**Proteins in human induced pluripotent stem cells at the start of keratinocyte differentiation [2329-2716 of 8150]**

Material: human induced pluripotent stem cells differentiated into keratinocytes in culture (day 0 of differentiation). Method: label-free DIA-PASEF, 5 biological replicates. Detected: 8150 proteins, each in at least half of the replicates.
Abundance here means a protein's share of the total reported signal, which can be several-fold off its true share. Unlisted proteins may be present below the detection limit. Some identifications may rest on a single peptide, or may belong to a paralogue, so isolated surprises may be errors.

* GTF2F1 [P35269]	72 ppm
* SELENOT [P62341]	72 ppm
* URB1 [O60287]	72 ppm
* CTSA [P10619]	72 ppm
* CUL2 [Q13617]	72 ppm
* ASPSCR1 [Q9BZE9]	72 ppm
* TSNAX [Q99598]	72 ppm
* SGTA [O43765]	72 ppm
* POLR2G [P62487]	72 ppm
* ARFGAP2 [Q8N6H7]	72 ppm
* TTC4 [O95801]	72 ppm
* MAPK14 [Q16539]	72 ppm
* ORC4 [O43929]	72 ppm
* DCTN4 [Q9UJW0]	72 ppm
* SURF2 [Q15527]	72 ppm
* RCOR2 [Q8IZ40]	72 ppm
* CREBBP [Q92793]	72 ppm
* RBM28 [Q9NW13]	72 ppm
* DAP3 [P51398]	72 ppm
* NUP153 [P49790]	72 ppm
* FN1 [P02751]	72 ppm
* TXNDC12 [O95881]	72 ppm
* SELENON [Q9NZV5]	72 ppm
* STRIP1 [Q5VSL9]	71 ppm
* ANXA1 [P04083]	71 ppm
* FAM50A [Q14320]	71 ppm
* PSMG3 [Q9BT73]	71 ppm
* STARD7 [Q9NQZ5]	71 ppm
* CSTB [P04080]	71 ppm
* YARS2 [Q9Y2Z4]	71 ppm
* ISG15 [P05161]	71 ppm
* PRKRA [O75569]	71 ppm
* MRPS18A [Q9NVS2]	71 ppm
* CDC23 [Q9UJX2]	71 ppm
* WBP2 [Q969T9]	71 ppm
* FBXL19 [Q6PCT2]	71 ppm
* CAB39 [Q9Y376]	71 ppm
* NFXL1 [Q6ZNB6]	71 ppm
* HAX1 [O00165]	71 ppm
* LYPLA2 [O95372]	71 ppm
* MAP2K4 [P45985]	71 ppm
* ORC2 [Q13416]	71 ppm
* NDUFS8 [O00217]	71 ppm
* CSTF2T [Q9H0L4]	71 ppm
* RTKN [Q9BST9]	71 ppm
* RPIA [P49247]	70 ppm
* MRPL38 [Q96DV4]	70 ppm
* PHRF1 [Q9P1Y6]	70 ppm
* DVL2 [O14641]	70 ppm
* PRP4K [Q13523]	70 ppm
* EPS15L1 [Q9UBC2]	70 ppm
* MAGT1 [Q9H0U3]	70 ppm
* UBE2Z [Q9H832]	70 ppm
* MOB4 [Q9Y3A3]	70 ppm
* POLR1C [O15160]	70 ppm
* TMEM214 [Q6NUQ4]	70 ppm
* NDUFA6 [P56556]	70 ppm
* SCAMP3 [O14828]	70 ppm
* PRB3 [Q04118]	70 ppm
* ATP6V0A1 [Q93050]	70 ppm
* MRPL45 [Q9BRJ2]	70 ppm
* NUDT1 [P36639]	70 ppm
* SFRP1 [Q8N474]	70 ppm
* EPHA1 [P21709]	70 ppm
* PPIH [O43447]	70 ppm
* ATP5F1D [P30049]	70 ppm
* KIF13B [Q9NQT8]	70 ppm
* GTF3C2 [Q8WUA4]	70 ppm
* SOX2 [P48431]	69 ppm
* VKORC1 [Q9BQB6]	69 ppm
* HIKESHI [Q53FT3]	69 ppm
* MRPS6 [P82932]	69 ppm
* FDXR [P22570]	69 ppm
* PARD6B [Q9BYG5]	69 ppm
* MYOZ2 [Q9NPC6]	69 ppm
* MAK16 [Q9BXY0]	69 ppm
* VPS16 [Q9H269]	69 ppm
* TAB1 [Q15750]	69 ppm
* CDC34 [P49427]	69 ppm
* COX7A2L [O14548]	69 ppm
* FAF1 [Q9UNN5]	69 ppm
* RALA [P11233]	69 ppm
* MMUT [P22033]	69 ppm
* STXBP2 [Q15833]	69 ppm
* SRRM1 [Q8IYB3]	69 ppm
* CTCF [P49711]	69 ppm
* EMC6 [Q9BV81]	69 ppm
* GINS1 [Q14691]	69 ppm
* UNC45A [Q9H3U1]	69 ppm
* DIMT1 [Q9UNQ2]	69 ppm
* RPRD1A [Q96P16]	69 ppm
* WDR74 [Q6RFH5]	69 ppm
* PPIL3 [Q9H2H8]	69 ppm
* THUMPD1 [Q9NXG2]	69 ppm
* NDUFB3 [O43676]	69 ppm
* TRMT1 [Q9NXH9]	69 ppm
* SPC25 [Q9HBM1]	69 ppm
* MOV10 [Q9HCE1]	69 ppm
* NDUFAF3 [Q9BU61]	69 ppm
* ATR [Q13535]	68 ppm
* ARPC1A [Q92747]	68 ppm
* DAD1 [P61803]	68 ppm
* DNAJC8 [O75937]	68 ppm
* MTSS2 [Q765P7]	68 ppm
* DLGAP5 [Q15398]	68 ppm
* CCDC86 [Q9H6F5]	68 ppm
* ERGIC1 [Q969X5]	68 ppm
* CDC16 [Q13042]	68 ppm
* CISD1 [Q9NZ45]	68 ppm
* GSS [P48637]	68 ppm
* MAP4K4 [O95819]	68 ppm
* PRPF38A [Q8NAV1]	68 ppm
* GADD45GIP1 [Q8TAE8]	68 ppm
* GTF3C1 [Q12789]	68 ppm
* PPIF [P30405]	68 ppm
* GPHN [Q9NQX3]	68 ppm
* ORC3 [Q9UBD5]	68 ppm
* CETN2 [P41208]	68 ppm
* PDCD2L [Q9BRP1]	68 ppm
* STRN [O43815]	68 ppm
* IARS2 [Q9NSE4]	68 ppm
* NRBP1 [Q9UHY1]	68 ppm
* PSMF1 [Q92530]	68 ppm
* FBLIM1 [Q8WUP2]	67 ppm
* ALG1 [Q9BT22]	67 ppm
* GTF2E1 [P29083]	67 ppm
* RAB15 [P59190]	67 ppm
* FZD2 [Q14332]	67 ppm
* MYO6 [Q9UM54]	67 ppm
* SWAP70 [Q9UH65]	67 ppm
* SBF2 [Q86WG5]	67 ppm
* VPS25 [Q9BRG1]	67 ppm
* HTATIP2 [Q9BUP3]	67 ppm
* ATP6V1D [Q9Y5K8]	67 ppm
* TMEM62 [Q0P6H9]	67 ppm
* SKIC2 [Q15477]	67 ppm
* ELMOD2 [Q8IZ81]	67 ppm
* CLASP2 [O75122]	67 ppm
* RAB3GAP1 [Q15042]	67 ppm
* BACC1 [Q8IXM2]	67 ppm
* PIGU [Q9H490]	67 ppm
* RTCA [O00442]	67 ppm
* KEAP1 [Q14145]	67 ppm
* CDC20 [Q12834]	67 ppm
* NHLRC2 [Q8NBF2]	67 ppm
* ATP13A1 [Q9HD20]	67 ppm
* PCDH1 [Q08174]	67 ppm
* WNK1 [Q9H4A3]	66 ppm
* CLU [P10909]	66 ppm
* ATAD1 [Q8NBU5]	66 ppm
* PELO [Q9BRX2]	66 ppm
* ZNF706 [Q9Y5V0]	66 ppm
* CRNKL1 [Q9BZJ0]	66 ppm
* GTF2F2 [P13984]	66 ppm
* ARL1 [P40616]	66 ppm
* CMPK1 [P30085]	66 ppm
* EIF2B5 [Q13144]	66 ppm
* SYNGR3 [O43761]	66 ppm
* MTPAP [Q9NVV4]	66 ppm
* WDR46 [O15213]	66 ppm
* PNKP [Q96T60]	66 ppm
* FLG2 [Q5D862]	66 ppm
* NOB1 [Q9ULX3]	66 ppm
* UBL5 [Q9BZL1]	66 ppm
* VAC14 [Q08AM6]	66 ppm
* DDX24 [Q9GZR7]	65 ppm
* MCU [Q8NE86]	65 ppm
* FIS1 [Q9Y3D6]	65 ppm
* ATXN2 [Q99700]	65 ppm
* NDUFB6 [O95139]	65 ppm
* HOOK2 [Q96ED9]	65 ppm
* PEX14 [O75381]	65 ppm
* MRRF [Q96E11]	65 ppm
* OSBP [P22059]	65 ppm
* HTT [P42858]	65 ppm
* RFC1 [P35251]	65 ppm
* AP2S1 [P53680]	65 ppm
* MRPL19 [P49406]	65 ppm
* HTATSF1 [O43719]	65 ppm
* SPAG9 [O60271]	65 ppm
* SH3GLB2 [Q9NR46]	65 ppm
* DNAJC13 [O75165]	65 ppm
* MRPS26 [Q9BYN8]	65 ppm
* COPZ1 [P61923]	65 ppm
* DIDO1 [Q9BTC0]	65 ppm
* CNOT3 [O75175]	65 ppm
* PAAF1 [Q9BRP4]	65 ppm
* PITHD1 [Q9GZP4]	65 ppm
* TBCE [Q15813]	65 ppm
* ANAPC7 [Q9UJX3]	65 ppm
* ALCAM [Q13740]	65 ppm
* RCC1L [Q96I51]	65 ppm
* GOLT1B [Q9Y3E0]	65 ppm
* POLE [Q07864]	64 ppm
* AP1M1 [Q9BXS5]	64 ppm
* GLYR1 [Q49A26]	64 ppm
* SQSTM1 [Q13501]	64 ppm
* MAP1LC3B2/MAP1LC3B [A6NCE7]	64 ppm
* HLA-A [P04439]	64 ppm
* LIN7C [Q9NUP9]	64 ppm
* LACTB2 [Q53H82]	64 ppm
* SKIC3 [Q6PGP7]	64 ppm
* LRWD1 [Q9UFC0]	64 ppm
* GNL1 [P36915]	64 ppm
* CNP [P09543]	64 ppm
* CASP6 [P55212]	64 ppm
* CHID1 [Q9BWS9]	64 ppm
* BCL7C [Q8WUZ0]	64 ppm
* AGK [Q53H12]	64 ppm
* NAPRT [Q6XQN6]	64 ppm
* PLOD1 [Q02809]	64 ppm
* UPF2 [Q9HAU5]	64 ppm
* AMT [P48728]	64 ppm
* MIOS [Q9NXC5]	64 ppm
* GTF3C5 [Q9Y5Q8]	64 ppm
* TOMM20 [Q15388]	64 ppm
* RPL22L1 [Q6P5R6]	64 ppm
* HEBP2 [Q9Y5Z4]	64 ppm
* RBBP5 [Q15291]	64 ppm
* MRPL44 [Q9H9J2]	63 ppm
* NOL7 [Q9UMY1]	63 ppm
* TMEM41B [Q5BJD5]	63 ppm
* ERO1A [Q96HE7]	63 ppm
* VMA21 [Q3ZAQ7]	63 ppm
* LANCL1 [O43813]	63 ppm
* IVD [P26440]	63 ppm
* RPAP3 [Q9H6T3]	63 ppm
* HACL1 [Q9UJ83]	63 ppm
* SBDS [Q9Y3A5]	63 ppm
* DHX29 [Q7Z478]	63 ppm
* ZMPSTE24 [O75844]	63 ppm
* CXCR2 [P25025]	63 ppm
* MRPL28 [Q13084]	63 ppm
* ADD2 [P35612]	63 ppm
* NUDT16 [Q96DE0]	63 ppm
* PDPR [Q8NCN5]	63 ppm
* SLC6A6 [P31641]	63 ppm
* EXOSC3 [Q9NQT5]	63 ppm
* TRMT1L [Q7Z2T5]	63 ppm
* CERS2 [Q96G23]	63 ppm
* PLIN2 [Q99541]	63 ppm
* DDX10 [Q13206]	63 ppm
* PRIM2 [P49643]	63 ppm
* CAT [P04040]	63 ppm
* CSNK1E [P49674]	63 ppm
* NRM [Q8IXM6]	63 ppm
* TOR1AIP1 [Q5JTV8]	63 ppm
* UBE2S [Q16763]	63 ppm
* SSU72 [Q9NP77]	63 ppm
* PRPS2 [P11908]	63 ppm
* ERBB2 [P04626]	63 ppm
* DRG2 [P55039]	63 ppm
* MAGED1 [Q9Y5V3]	63 ppm
* DNTTIP2 [Q5QJE6]	63 ppm
* HECTD1 [Q9ULT8]	63 ppm
* ETHE1 [O95571]	63 ppm
* ITPK1 [Q13572]	63 ppm
* UBE2H [P62256]	62 ppm
* SORT1 [Q99523]	62 ppm
* AKAP8L [Q9ULX6]	62 ppm
* GPKOW [Q92917]	62 ppm
* FAR1 [Q8WVX9]	62 ppm
* SPINT1 [O43278]	62 ppm
* DNAJC10 [Q8IXB1]	62 ppm
* NACC1 [Q96RE7]	62 ppm
* RAC3 [P60763]	62 ppm
* CNOT9 [Q92600]	62 ppm
* TFB2M [Q9H5Q4]	62 ppm
* TRAF2 [Q12933]	62 ppm
* HSP90AA2P [Q14568]	62 ppm, found in 4 of 5
* FNTA [P49354]	62 ppm
* ACAD8 [Q9UKU7]	62 ppm
* CHD1 [O14646]	62 ppm
* DNAJC19 [Q96DA6]	62 ppm
* CDIPT [O14735]	62 ppm
* MRPS18B [Q9Y676]	62 ppm
* ZNF609 [O15014]	62 ppm
* NT5C2 [P49902]	62 ppm
* CIT [O14578]	62 ppm
* TM9SF4 [Q92544]	62 ppm
* MRPL51 [Q4U2R6]	62 ppm
* PTPN23 [Q9H3S7]	62 ppm
* RAB4A [P20338]	61 ppm
* CHMP7 [Q8WUX9]	61 ppm
* ZMYM4 [Q5VZL5]	61 ppm
* TRAPPC4 [Q9Y296]	61 ppm
* DHODH [Q02127]	61 ppm
* L1RE1 [Q9UN81]	61 ppm
* YLPM1 [P49750]	61 ppm
* PPIG [Q13427]	61 ppm
* SNX27 [Q96L92]	61 ppm
* SRP19 [P09132]	61 ppm
* RAB34 [Q9BZG1]	61 ppm
* SHMT1 [P34896]	61 ppm
* ARMC6 [Q6NXE6]	61 ppm
* PLPBP [O94903]	61 ppm
* ANK2 [Q01484]	61 ppm
* MRPS28 [Q9Y2Q9]	61 ppm
* COA3 [Q9Y2R0]	61 ppm
* POU2F1 [P14859]	61 ppm
* SEC24A [O95486]	61 ppm
* DDX41 [Q9UJV9]	61 ppm
* MRPS30 [Q9NP92]	61 ppm
* DHX37 [Q8IY37]	61 ppm
* NUDT9 [Q9BW91]	61 ppm
* CTNNA2 [P26232]	61 ppm
* MRPL1 [Q9BYD6]	61 ppm
* P4HA1 [P13674]	61 ppm
* THOC5 [Q13769]	61 ppm
* ZNF428 [Q96B54]	61 ppm
* PTPN12 [Q05209]	61 ppm
* RIPK1 [Q13546]	61 ppm
* ZC3HC1 [Q86WB0]	60 ppm
* KIF5C [O60282]	60 ppm
* INTS11 [Q5TA45]	60 ppm
* PTK2 [Q05397]	60 ppm
* GOLPH3L [Q9H4A5]	60 ppm
* DYNLT1 [P63172]	60 ppm
* SRPK1 [Q96SB4]	60 ppm
* DDX19B [Q9UMR2]	60 ppm
* CNN1 [P51911]	60 ppm
* TRMT6 [Q9UJA5]	60 ppm
* ERAP1 [Q9NZ08]	60 ppm
* NUDT4 [Q9NZJ9]	60 ppm
* DCPS [Q96C86]	60 ppm
* FLVCR1 [Q9Y5Y0]	60 ppm
* LRRK1 [Q38SD2]	60 ppm
* MAP7 [Q14244]	60 ppm
* PSME4 [Q14997]	60 ppm
* MAPKAPK3 [Q16644]	60 ppm
* GSK3B [P49841]	60 ppm
* EXOSC5 [Q9NQT4]	60 ppm
* IPO8 [O15397]	60 ppm
* H1-6 [P22492]	60 ppm
* TMX3 [Q96JJ7]	60 ppm
* WRAP53 [Q9BUR4]	60 ppm
* NPC1 [O15118]	60 ppm
* TMTC3 [Q6ZXV5]	60 ppm
* MYO1E [Q12965]	60 ppm
* CASK [O14936]	60 ppm
* ARHGEF2 [Q92974]	60 ppm
* LEMD2 [Q8NC56]	60 ppm
* ELP2 [Q6IA86]	60 ppm
* BCKDHB [P21953]	60 ppm
* GIPC1 [O14908]	59 ppm
* VPS33A [Q96AX1]	59 ppm
* MAD1L1 [Q9Y6D9]	59 ppm
* KNOP1 [Q1ED39]	59 ppm
* RHOT1 [Q8IXI2]	59 ppm
* JADE1 [Q6IE81]	59 ppm
* TYMS [P04818]	59 ppm
* SCLY [Q96I15]	59 ppm
* TOPORS [Q9NS56]	59 ppm, found in 4 of 5
* SYAP1 [Q96A49]	59 ppm
* TBCC [Q15814]	59 ppm
* NUMB [P49757]	59 ppm
* NARS2 [Q96I59]	59 ppm
* FAM162A [Q96A26]	59 ppm
* LAMB2 [P55268]	59 ppm
* ELOVL5 [Q9NYP7]	59 ppm
* GNAO1 [P09471]	59 ppm
* TMEM30A [Q9NV96]	59 ppm
* CDK5RAP3 [Q96JB5]	59 ppm
* EXOC4 [Q96A65]	59 ppm
* NAXE [Q8NCW5]	59 ppm
* RPL26L1 [Q9UNX3]	59 ppm
* CHMP4A [Q9BY43]	59 ppm
* REXO2 [Q9Y3B8]	59 ppm
* OARD1 [Q9Y530]	58 ppm
* PRORP [O15091]	58 ppm
* DHRS7B [Q6IAN0]	58 ppm
* INPP5B [P32019]	58 ppm
* SDCBP [O00560]	58 ppm
* SELENBP1 [Q13228]	58 ppm
* RIC8A [Q9NPQ8]	58 ppm
* RBM26 [Q5T8P6]	58 ppm
* TM7SF2 [O76062]	58 ppm
* AACS [Q86V21]	58 ppm
* VPS51 [Q9UID3]	58 ppm
* CHMP2A [O43633]	58 ppm
* MRPS11 [P82912]	58 ppm
* PML [P29590]	58 ppm
* AP1G2 [O75843]	58 ppm
* KRI1 [Q8N9T8]	58 ppm
* ASCC3 [Q8N3C0]	58 ppm
* CUL4B [Q13620]	58 ppm
* AGPAT1 [Q99943]	58 ppm
* WASF2 [Q9Y6W5]	58 ppm